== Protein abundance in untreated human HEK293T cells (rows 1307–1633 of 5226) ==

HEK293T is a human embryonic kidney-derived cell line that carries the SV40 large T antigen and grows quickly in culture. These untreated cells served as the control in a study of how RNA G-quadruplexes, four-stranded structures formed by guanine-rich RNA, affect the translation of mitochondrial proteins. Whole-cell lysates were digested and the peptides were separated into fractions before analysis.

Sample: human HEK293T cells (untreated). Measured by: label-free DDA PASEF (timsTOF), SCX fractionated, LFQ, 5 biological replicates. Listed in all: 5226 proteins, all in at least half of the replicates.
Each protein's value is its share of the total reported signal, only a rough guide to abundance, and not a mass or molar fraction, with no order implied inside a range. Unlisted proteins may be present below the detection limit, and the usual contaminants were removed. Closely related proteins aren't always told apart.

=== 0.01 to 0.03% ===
* ACO2 – Aconitate hydratase, mitochondrial [Q99798]
* AFG2A – ATPase family gene 2 protein homolog A [Q8NB90]
* AHCYL2 – Adenosylhomocysteinase 3 [Q96HN2]
* AHNAK – Neuroblast differentiation-associated protein AHNAK [Q09666]
* AKAP12 – A-kinase anchor protein 12 [Q02952]
* ALDH5A1 – Succinate-semialdehyde dehydrogenase, mitochondrial [P51649]
* ALDH6A1 – Methylmalonate-semialdehyde/malonate-semialdehyde dehydrogenase [acylating], mitochondrial [Q02252]
* AMOT – Angiomotin [Q4VCS5]
* ANP32B – Acidic leucine-rich nuclear phosphoprotein 32 family member B [Q92688]
* ANXA5 – Annexin A5 [P08758]
* APIP – Methylthioribulose-1-phosphate dehydratase [Q96GX9]
* APOO – MICOS complex subunit MIC26 [Q9BUR5]
* AQR – RNA helicase aquarius [O60306]
* ARPC5 – Actin-related protein 2/3 complex subunit 5 [O15511]
* ATG4B – Cysteine protease ATG4B [Q9Y4P1]
* ATG7 – Ubiquitin-like modifier-activating enzyme ATG7 [O95352]
* ATP6V0A2 – V-type proton ATPase 116 kDa subunit a 2 [Q9Y487]
* ATXN2L – Ataxin-2-like protein [Q8WWM7]
* BABAM1 – BRISC and BRCA1-A complex member 1 [Q9NWV8]
* BPNT1 – 3'(2'),5'-bisphosphate nucleotidase 1 [O95861]
* BRD2 – Bromodomain-containing protein 2 [P25440]
* BYSL – Bystin [Q13895]
* CALD1 – Caldesmon [Q05682]
* CALM3/CALM2/CALM1 – Calmodulin-3 [P0DP25]
* CAMK2D – Calcium/calmodulin-dependent protein kinase type II subunit delta [Q13557]
* CCDC12 – Coiled-coil domain-containing protein 12 [Q8WUD4]
* CCDC47 – PAT complex subunit CCDC47 [Q96A33]
* CD2BP2 – CD2 antigen cytoplasmic tail-binding protein 2 [O95400]
* CDK5RAP1 – Mitochondrial tRNA methylthiotransferase CDK5RAP1 [Q96SZ6]
* CEP170 – Centrosomal protein of 170 kDa [Q5SW79]
* CHID1 – Chitinase domain-containing protein 1 [Q9BWS9]
* CKAP5 – Cytoskeleton-associated protein 5 [Q14008]
* CMAS – N-acylneuraminate cytidylyltransferase [Q8NFW8]
* COPS3 – COP9 signalosome complex subunit 3 [Q9UNS2]
* COPS4 – COP9 signalosome complex subunit 4 [Q9BT78]
* CPSF3 – Cleavage and polyadenylation specificity factor subunit 3 [Q9UKF6]
* CREB1 – Cyclic AMP-responsive element-binding protein 1 [P16220]
* CSTF1 – Cleavage stimulation factor subunit 1 [Q05048]
* CYCS – Cytochrome c [P99999]
* CYP51A1 – Lanosterol 14-alpha demethylase [Q16850]
* CYRIB – CYFIP-related Rac1 interactor B [Q9NUQ9]
* DCPS – m7GpppX diphosphatase [Q96C86]
* DCTN2 – Dynactin subunit 2 [Q13561]
* DDX10 – Probable ATP-dependent RNA helicase DDX10 [Q13206]
* DHX30 – ATP-dependent RNA helicase DHX30 [Q7L2E3]
* DHX36 – ATP-dependent DNA/RNA helicase DHX36 [Q9H2U1]
* DIAPH1 – Protein diaphanous homolog 1 [O60610]
* DMAP1 – DNA methyltransferase 1-associated protein 1 [Q9NPF5]
* DNAAF5 – Dynein axonemal assembly factor 5 [Q86Y56]
* DNM1L – Dynamin-1-like protein [O00429]
* DPP3 – Dipeptidyl peptidase 3 [Q9NY33]
* DUS3L – tRNA-dihydrouridine(47) synthase [NAD(P)(+)]-like [Q96G46]
* ECI1 – Enoyl-CoA delta isomerase 1, mitochondrial [P42126]
* ECT2 – Protein ECT2 [Q9H8V3]
* EIF3K – Eukaryotic translation initiation factor 3 subunit K [Q9UBQ5]
* EMG1 – Ribosomal RNA small subunit methyltransferase NEP1 [Q92979]
* ERH – Enhancer of rudimentary homolog [P84090]
* ERLIN2 – Erlin-2 [O94905]
* ESF1 – ESF1 homolog [Q9H501]
* EXOSC10 – Exosome complex component 10 [Q01780]
* FAM32A – Protein FAM32A [Q9Y421]
* GEMIN5 – Gem-associated protein 5 [Q8TEQ6]
* GLA – Alpha-galactosidase A [P06280]
* GLB1 – Beta-galactosidase [P16278]
* HM13 – Signal peptide peptidase [Q8TCT9]
* HMGB2 – High mobility group protein B2 [P26583]
* HNRNPH2 – Heterogeneous nuclear ribonucleoprotein H2 [P55795]
* KDM1A – Lysine-specific histone demethylase 1A [O60341]
* KIF11 – Kinesin-like protein KIF11 [P52732]
* KLC1 – Kinesin light chain 1 [Q07866]
* KRI1 – Protein KRI1 homolog [Q8N9T8]
* LNPK – Endoplasmic reticulum junction formation protein lunapark [Q9C0E8]
* LTV1 – Protein LTV1 homolog [Q96GA3]
* MAVS – Mitochondrial antiviral-signaling protein [Q7Z434]
* MBD3 – Methyl-CpG-binding domain protein 3 [O95983]
* MFN2 – Mitofusin-2 [O95140]
* MOCS2 – Molybdopterin synthase catalytic subunit [O96007]
* MRPL39 – Large ribosomal subunit protein mL39 [Q9NYK5]
* MRPS2 – Small ribosomal subunit protein uS2m [Q9Y399]
* MRPS31 – Small ribosomal subunit protein mS31 [Q92665]
* MTAP – S-methyl-5'-thioadenosine phosphorylase [Q13126]
* MYH14 – Myosin-14 [Q7Z406]
* NAE1 – NEDD8-activating enzyme E1 regulatory subunit [Q13564]
* NAXE – NAD(P)H-hydrate epimerase [Q8NCW5]
* NCDN – Neurochondrin [Q9UBB6]
* NDUFB10 – NADH dehydrogenase [ubiquinone] 1 beta subcomplex subunit 10 [O96000]
* NELFB – Negative elongation factor B [Q8WX92]
* NLN – Neurolysin, mitochondrial [Q9BYT8]
* NMT1 – Glycylpeptide N-tetradecanoyltransferase 1 [P30419]
* NOP14 – Nucleolar protein 14 [P78316]
* NPEPPS – Puromycin-sensitive aminopeptidase [P55786]
* NSF – Vesicle-fusing ATPase [P46459]
* OCIAD1 – OCIA domain-containing protein 1 [Q9NX40]
* OGA – Protein O-GlcNAcase [O60502]
* OTUD6B – Deubiquitinase OTUD6B [Q8N6M0]
* PBRM1 – Protein polybromo-1 [Q86U86]
* PCGF6 – Polycomb group RING finger protein 6 [Q9BYE7]
* PGRMC2 – Membrane-associated progesterone receptor component 2 [O15173]
* PKN1 – Serine/threonine-protein kinase N1 [Q16512]
* POGZ – Pogo transposable element with ZNF domain [Q7Z3K3]
* POLE3 – DNA polymerase epsilon subunit 3 [Q9NRF9]
* POLR1A – DNA-directed RNA polymerase I subunit RPA1 [O95602]
* POLR2E – DNA-directed RNA polymerases I, II, and III subunit RPABC1 [P19388]
* PPP1R10 – Serine/threonine-protein phosphatase 1 regulatory subunit 10 [Q96QC0]
* PPP4R3A – Serine/threonine-protein phosphatase 4 regulatory subunit 3A [Q6IN85]
* PPT1 – Palmitoyl-protein thioesterase 1 [P50897]
* PRC1 – Protein regulator of cytokinesis 1 [O43663]
* PRDX4 – Peroxiredoxin-4 [Q13162]
* PRIM2 – DNA primase large subunit [P49643]
* PRPS2 – Ribose-phosphate pyrophosphokinase 2 [P11908]
* PSMB2 – Proteasome subunit beta type-2 [P49721]
* PSMD2 – 26S proteasome non-ATPase regulatory subunit 2 [Q13200]
* PSMG1 – Proteasome assembly chaperone 1 [O95456]
* PUS1 – Pseudouridylate synthase 1 homolog [Q9Y606]
* PWP1 – Periodic tryptophan protein 1 homolog [Q13610]
* RAB10 – Ras-related protein Rab-10 [P61026]
* RAB18 – Ras-related protein Rab-18 [Q9NP72]
* RAB3GAP2 – Rab3 GTPase-activating protein non-catalytic subunit [Q9H2M9]
* RABIF – Guanine nucleotide exchange factor MSS4 [P47224]
* RAD50 – DNA repair protein RAD50 [Q92878]
* RANBP3 – Ran-binding protein 3 [Q9H6Z4]
* RAVER1 – Ribonucleoprotein PTB-binding 1 [Q8IY67]
* REPS1 – RalBP1-associated Eps domain-containing protein 1 [Q96D71]
* RER1 – Protein RER1 [O15258]
* RHOA – Transforming protein RhoA [P61586]
* RHOG – Rho-related GTP-binding protein RhoG [P84095]
* RIF1 – Telomere-associated protein RIF1 [Q5UIP0]
* RRM2 – Ribonucleoside-diphosphate reductase subunit M2 [P31350]
* SAE1 – SUMO-activating enzyme subunit 1 [Q9UBE0]
* SDHB – Succinate dehydrogenase [ubiquinone] iron-sulfur subunit, mitochondrial [P21912]
* SEC16A – Protein transport protein Sec16A [O15027]
* SEC24C – Protein transport protein Sec24C [P53992]
* SEC61B – Protein transport protein Sec61 subunit beta [P60468]
* SERPINH1 – Serpin H1 [P50454]
* SMARCD2 – SWI/SNF-related matrix-associated actin-dependent regulator of chromatin subfamily D member 2 [Q92925]
* SNW1 – SNW domain-containing protein 1 [Q13573]
* SNX3 – Sorting nexin-3 [O60493]
* SNX6 – Sorting nexin-6 [Q9UNH7]
* SP1 – Transcription factor Sp1 [P08047]
* SQSTM1 – Sequestosome-1 [Q13501]
* SRBD1 – S1 RNA-binding domain-containing protein 1 [Q8N5C6]
* SRP19 – Signal recognition particle 19 kDa protein [P09132]
* SRP68 – Signal recognition particle subunit SRP68 [Q9UHB9]
* STXBP3 – Syntaxin-binding protein 3 [O00186]
* SUGP2 – SURP and G-patch domain-containing protein 2 [Q8IX01]
* SUPV3L1 – ATP-dependent RNA helicase SUPV3L1, mitochondrial [Q8IYB8]
* SYPL1 – Synaptophysin-like protein 1 [Q16563]
* TASOR – Protein TASOR [Q9UK61]
* TBC1D23 – TBC1 domain family member 23 [Q9NUY8]
* TIMM8B – Mitochondrial import inner membrane translocase subunit Tim8 B [Q9Y5J9]
* TJP1 – Tight junction protein 1 [Q07157]
* TM9SF4 – Transmembrane 9 superfamily member 4 [Q92544]
* TMED9 – Transmembrane emp24 domain-containing protein 9 [Q9BVK6]
* TRA2A – Transformer-2 protein homolog alpha [Q13595]
* TRMT1 – tRNA (guanine(26)-N(2))-dimethyltransferase [Q9NXH9]
* UBAC2 – Ubiquitin-associated domain-containing protein 2 [Q8NBM4]
* UBAP2 – Ubiquitin-associated protein 2 [Q5T6F2]
* UBR2 – E3 ubiquitin-protein ligase UBR2 [Q8IWV8]
* UBXN1 – UBX domain-containing protein 1 [Q04323]
* UHRF1 – E3 ubiquitin-protein ligase UHRF1 [Q96T88]
* UQCR10 – Cytochrome b-c1 complex subunit 9 [Q9UDW1]
* URB2 – Unhealthy ribosome biogenesis protein 2 homolog [Q14146]
* USP10 – Ubiquitin carboxyl-terminal hydrolase 10 [Q14694]
* UTP14A – U3 small nucleolar RNA-associated protein 14 homolog A [Q9BVJ6]
* VAMP7 – Vesicle-associated membrane protein 7 [P51809]
* VAPA – Vesicle-associated membrane protein-associated protein A [Q9P0L0]
* VIRMA – Protein virilizer homolog [Q69YN4]
* VPS51 – Vacuolar protein sorting-associated protein 51 homolog [Q9UID3]
* WARS2 – Tryptophan--tRNA ligase, mitochondrial [Q9UGM6]
* WDR1 – WD repeat-containing protein 1 [O75083]
* WDR5 – WD repeat-containing protein 5 [P61964]
* XPNPEP3 – Xaa-Pro aminopeptidase 3 [Q9NQH7]
* YLPM1 – YLP motif-containing protein 1 [P49750]
* ZMAT2 – Zinc finger matrin-type protein 2 [Q96NC0]
* ZNF346 – Zinc finger protein 346 [Q9UL40]
* ZNF638 – Zinc finger protein 638 [Q14966]

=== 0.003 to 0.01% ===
* ACTR6 – Actin-related protein 6 [Q9GZN1]
* ADSL – Adenylosuccinate lyase [P30566]
* ADSS2 – Adenylosuccinate synthetase isozyme 2 [P30520]
* AGL – Glycogen debranching enzyme [P35573]
* ARHGAP35 – Rho GTPase-activating protein 35 [Q9NRY4]
* ARID1A – AT-rich interactive domain-containing protein 1A [O14497]
* ARIH1 – E3 ubiquitin-protein ligase ARIH1 [Q9Y4X5]
* ARPC3 – Actin-related protein 2/3 complex subunit 3 [O15145]
* ATP2B1 – Plasma membrane calcium-transporting ATPase 1 [P20020]
* ATP6V1A – V-type proton ATPase catalytic subunit A [P38606]
* BLM – RecQ-like DNA helicase BLM [P54132]
* BMS1 – Ribosome biogenesis protein BMS1 homolog [Q14692]
* C8orf33 – UPF0488 protein C8orf33 [Q9H7E9]
* CARHSP1 – Calcium-regulated heat-stable protein 1 [Q9Y2V2]
* CBS – Cystathionine beta-synthase [P35520]
* CCAR1 – Cell division cycle and apoptosis regulator protein 1 [Q8IX12]
* CEP43 – Centrosomal protein 43 [O95684]
* CETN2 – Centrin-2 [P41208]
* CHERP – Calcium homeostasis endoplasmic reticulum protein [Q8IWX8]
* CHMP4A – Charged multivesicular body protein 4a [Q9BY43]
* CHORDC1 – Cysteine and histidine-rich domain-containing protein 1 [Q9UHD1]
* CISD1 – CDGSH iron-sulfur domain-containing protein 1 [Q9NZ45]
* CNOT1 – CCR4-NOT transcription complex subunit 1 [A5YKK6]
* CPVL – Probable serine carboxypeptidase CPVL [Q9H3G5]
* CUL3 – Cullin-3 [Q13618]
* CWC27 – Spliceosome-associated protein CWC27 homolog [Q6UX04]
* DBR1 – Lariat debranching enzyme [Q9UK59]
* DCXR – L-xylulose reductase [Q7Z4W1]
* DDRGK1 – DDRGK domain-containing protein 1 [Q96HY6]
* DDX56 – Probable ATP-dependent RNA helicase DDX56 [Q9NY93]
* DHFR – Dihydrofolate reductase [P00374]
* DSG2 – Desmoglein-2 [Q14126]
* EHMT1 – Histone-lysine N-methyltransferase EHMT1 [Q9H9B1]
* EIF1/EIF1B – Eukaryotic translation initiation factor 1 [P41567]
* EIF2D – Eukaryotic translation initiation factor 2D [P41214]
* ELP1 – Elongator complex protein 1 [O95163]
* FAM76B – Protein FAM76B [Q5HYJ3]
* FARSB – Phenylalanine--tRNA ligase beta subunit [Q9NSD9]
* FECH – Ferrochelatase, mitochondrial [P22830]
* FKBP10 – Peptidyl-prolyl cis-trans isomerase FKBP10 [Q96AY3]
* FMR1 – Fragile X messenger ribonucleoprotein 1 [Q06787]
* FSAF1 – 40S small subunit processome assembly factor 1 [Q8NDD1]
* FSCN1 – Fascin [Q16658]
* GLOD4 – Glyoxalase domain-containing protein 4 [Q9HC38]
* GNB2 – Guanine nucleotide-binding protein G(I)/G(S)/G(T) subunit beta-2 [P62879]
* GSPT1 – Eukaryotic peptide chain release factor GTP-binding subunit ERF3A [P15170]
* GTF3C3 – General transcription factor 3C polypeptide 3 [Q9Y5Q9]
* GTPBP1 – GTP-binding protein 1 [O00178]
* HEATR3 – HEAT repeat-containing protein 3 [Q7Z4Q2]
* HK2 – Hexokinase-2 [P52789]
* HOOK1 – Protein Hook homolog 1 [Q9UJC3]
* HS2ST1 – Heparan sulfate 2-O-sulfotransferase 1 [Q7LGA3]
* IDE – Insulin-degrading enzyme [P14735]
* IFT81 – Intraflagellar transport protein 81 homolog [Q8WYA0]
* KIF2A – Kinesin-like protein KIF2A [O00139]
* KNOP1 – Lysine-rich nucleolar protein 1 [Q1ED39]
* KRR1 – KRR1 small subunit processome component homolog [Q13601]
* LBR – Delta(14)-sterol reductase LBR [Q14739]
* LEMD2 – LEM domain-containing protein 2 [Q8NC56]
* LIG3 – DNA ligase 3 [P49916]
* LSM14B – Protein LSM14 homolog B [Q9BX40]
* MAK16 – Protein MAK16 homolog [Q9BXY0]
* MAPRE2 – Microtubule-associated protein RP/EB family member 2 [Q15555]
* MBOAT7 – Membrane-bound acylglycerophosphatidylinositol O-acyltransferase MBOAT7 [Q96N66]
* MECP2 – Methyl-CpG-binding protein 2 [P51608]
* METTL14 – N(6)-adenosine-methyltransferase non-catalytic subunit METTL14 [Q9HCE5]
* METTL2B – tRNA N(3)-cytidine methyltransferase METTL2B [Q6P1Q9]
* MFAP1 – Microfibrillar-associated protein 1 [P55081]
* MMUT – Methylmalonyl-CoA mutase, mitochondrial [P22033]
* MRPL15 – Large ribosomal subunit protein uL15m [Q9P015]
* MYEF2 – Myelin expression factor 2 [Q9P2K5]
* NANS – N-acetylneuraminate-9-phosphate synthase [Q9NR45]
* NCAPG – Condensin complex subunit 3 [Q9BPX3]
* NDUFA10 – NADH dehydrogenase [ubiquinone] 1 alpha subcomplex subunit 10, mitochondrial [O95299]
* NDUFA13 – NADH dehydrogenase [ubiquinone] 1 alpha subcomplex subunit 13 [Q9P0J0]
* NDUFB6 – NADH dehydrogenase [ubiquinone] 1 beta subcomplex subunit 6 [O95139]
* NDUFS8 – NADH dehydrogenase [ubiquinone] iron-sulfur protein 8, mitochondrial [O00217]
* NDUFV2 – NADH dehydrogenase [ubiquinone] flavoprotein 2, mitochondrial [P19404]
* NDUFV3 – NADH dehydrogenase [ubiquinone] flavoprotein 3, mitochondrial [P56181]
* NOC3L – Nucleolar complex protein 3 homolog [Q8WTT2]
* NOL11 – Nucleolar protein 11 [Q9H8H0]
* NUP107 – Nuclear pore complex protein Nup107 [P57740]
* NUP54 – Nucleoporin p54 [Q7Z3B4]
* OGDH – 2-oxoglutarate dehydrogenase complex component E1 [Q02218]
* OLA1 – Obg-like ATPase 1 [Q9NTK5]
* PAPOLA – Poly(A) polymerase alpha [P51003]
* PAPSS1 – Bifunctional 3'-phosphoadenosine 5'-phosphosulfate synthase 1 [O43252]
* PARVA – Alpha-parvin [Q9NVD7]
* PAWR – PRKC apoptosis WT1 regulator protein [Q96IZ0]
* PCMT1 – Protein-L-isoaspartate(D-aspartate) O-methyltransferase [P22061]
* PITPNA – Phosphatidylinositol transfer protein alpha isoform [Q00169]
* PKN2 – Serine/threonine-protein kinase N2 [Q16513]
* PNO1 – RNA-binding protein PNO1 [Q9NRX1]
* POLD1 – DNA polymerase delta catalytic subunit [P28340]
* POLR1E – DNA-directed RNA polymerase I subunit RPA49 [Q9GZS1]
* POLR2A – DNA-directed RNA polymerase II subunit RPB1 [P24928]
* POP1 – Ribonucleases P/MRP protein subunit POP1 [Q99575]
* PPIL1 – Peptidyl-prolyl cis-trans isomerase-like 1 [Q9Y3C6]
* PPP2CA – Serine/threonine-protein phosphatase 2A catalytic subunit alpha isoform [P67775]
* PPP2R5D – Serine/threonine-protein phosphatase 2A 56 kDa regulatory subunit delta isoform [Q14738]
* PPP6R1 – Serine/threonine-protein phosphatase 6 regulatory subunit 1 [Q9UPN7]
* PRRC2B – Protein PRRC2B [Q5JSZ5]
* PSME3 – Proteasome activator complex subunit 3 [P61289]
* QKI – KH domain-containing RNA-binding protein QKI [Q96PU8]
* RAB32 – Ras-related protein Rab-32 [Q13637]
* RABEP1 – Rab GTPase-binding effector protein 1 [Q15276]
* RAC1/RAC2 – Ras-related C3 botulinum toxin substrate 1 [P63000]
* RBM15 – RNA-binding protein 15 [Q96T37]
* RDH11 – Retinol dehydrogenase 11 [Q8TC12]
* RFC3 – Replication factor C subunit 3 [P40938]
* RGS10 – Regulator of G-protein signaling 10 [O43665]
* RLIG1 – RNA ligase 1 [Q8N999]
* RPL7L1 – Ribosomal protein uL30-like [Q6DKI1]
* RRP8 – Ribosomal RNA-processing protein 8 [O43159]
* RSF1 – Remodeling and spacing factor 1 [Q96T23]
* RSRC1 – Serine/Arginine-related protein 53 [Q96IZ7]
* RTCA – RNA 3'-terminal phosphate cyclase [O00442]
* S100A13 – Protein S100-A13 [Q99584]
* SAR1A – Small COPII coat GTPase SAR1A [Q9NR31]
* SHKBP1 – SH3KBP1-binding protein 1 [Q8TBC3]
* SHOC2 – Leucine-rich repeat protein SHOC-2 [Q9UQ13]
* SLC16A10 – Monocarboxylate transporter 10 [Q8TF71]
* SLC6A15 – Sodium-dependent neutral amino acid transporter B(0)AT2 [Q9H2J7]
* SMARCD1 – SWI/SNF-related matrix-associated actin-dependent regulator of chromatin subfamily D member 1 [Q96GM5]
* SMARCE1 – SWI/SNF-related matrix-associated actin-dependent regulator of chromatin subfamily E member 1 [Q969G3]
* SMC2 – Structural maintenance of chromosomes protein 2 [O95347]
* SNX2 – Sorting nexin-2 [O60749]
* SRRM1 – Serine/arginine repetitive matrix protein 1 [Q8IYB3]
* SRSF8 – Serine/arginine-rich splicing factor 8 [Q9BRL6]
* SUPT5H – Transcription elongation factor SPT5 [O00267]
* SURF6 – Surfeit locus protein 6 [O75683]
* SYMPK – Symplekin [Q92797]
* TBCA – Tubulin-specific chaperone A [O75347]
* TCEA1 – Transcription elongation factor A protein 1 [P23193]
* TICRR – Treslin [Q7Z2Z1]
* TIMM44 – Mitochondrial import inner membrane translocase subunit TIM44 [O43615]
* TIPRL – TIP41-like protein [O75663]
* TMA7 – Translation machinery-associated protein 7 [Q9Y2S6]
* TMEM30A – Cell cycle control protein 50A [Q9NV96]
* TMX2 – Thioredoxin-related transmembrane protein 2 [Q9Y320]
* TOE1 – Target of EGR1 protein 1 [Q96GM8]
* TOMM70 – Mitochondrial import receptor subunit TOM70 [O94826]
* TPX2 – Targeting protein for Xklp2 [Q9ULW0]
* TRIP13 – Pachytene checkpoint protein 2 homolog [Q15645]
* TSPYL1 – Testis-specific Y-encoded-like protein 1 [Q9H0U9]
* TUBB3 – Tubulin beta-3 chain [Q13509]
* UBE2N/UBE2NL – Ubiquitin-conjugating enzyme E2 N [P61088]
* UQCC1 – Ubiquinol-cytochrome c reductase complex assembly factor 1 [Q9NVA1]
* UQCRFS1 – Cytochrome b-c1 complex subunit Rieske, mitochondrial [P47985]
* VAPB – Vesicle-associated membrane protein-associated protein B/C [O95292]
* WDR3 – WD repeat-containing protein 3 [Q9UNX4]